# Pseudomonas putida rluD – Pseudouridine synthase

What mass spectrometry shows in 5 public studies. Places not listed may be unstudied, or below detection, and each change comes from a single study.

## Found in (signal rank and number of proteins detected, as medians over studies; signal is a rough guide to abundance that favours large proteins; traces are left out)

cultured cells	no. 920 of 2600 (5 studies, 780 to 1500)

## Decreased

CRISPRi PP_0368+PP_0812+PP_0813+PP_0815 vs control strain [Pseudomonas putida KT2440 CRISPRi strains engineered for isoprenol production]: 1.7-fold (n=3)
CRISPRi PP_0368+PP_0812+PP_0815+PP_2136 vs control strain [Pseudomonas putida KT2440 CRISPRi strains engineered for isoprenol production]: 2.6-fold (n=3)
CRISPRi PP_0812+PP_0813+PP_0814 vs control strain [Pseudomonas putida KT2440 CRISPRi strains engineered for isoprenol production]: 2.3-fold (n=3)
CRISPRi PP_0812+PP_0815+PP_2136 vs control strain [Pseudomonas putida KT2440 CRISPRi strains engineered for isoprenol production]: 1.7-fold (n=3)